Stool metabolites in mice after 10 Gy irradiation versus unirradiated controls

Saline-infused mice were given 10 Gy of caesium-137 total-body irradiation in two fractions 3 hours apart, or were not irradiated. Stool metabolites were measured by reversed-phase LC-MS in positive mode. Stool reflects host intestinal metabolism together with that of the gut microbiota.

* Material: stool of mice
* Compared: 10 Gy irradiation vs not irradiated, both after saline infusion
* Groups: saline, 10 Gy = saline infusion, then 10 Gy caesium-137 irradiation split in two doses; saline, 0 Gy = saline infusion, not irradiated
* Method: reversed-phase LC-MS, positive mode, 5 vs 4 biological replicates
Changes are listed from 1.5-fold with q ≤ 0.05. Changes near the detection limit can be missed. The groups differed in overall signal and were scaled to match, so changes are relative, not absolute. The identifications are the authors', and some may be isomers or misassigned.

Of 65 compounds compared, 4 were higher and 1 lower in “saline, 10 Gy” than in “saline, 0 Gy”.

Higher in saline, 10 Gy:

| name | fold change | replicates agreeing |
| --- | --- | --- |
| 6-Hydroxykynurenic acid | 3.2× | 5/5 |
| Spermidine | 2.9× | 5/5 |
| Citrulline | 2.5× | 5/5 |
| CAR 4:0;DC | 1.8× | 5/5 |

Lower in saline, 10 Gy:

| metabolite | fold change | replicates agreeing |
| --- | --- | --- |
| CAR 12:0 | 1.7× | 5/5 |

Spermidine and citrulline are higher after irradiation, along with 6-hydroxykynurenic acid, a product of the kynurenine branch of tryptophan metabolism.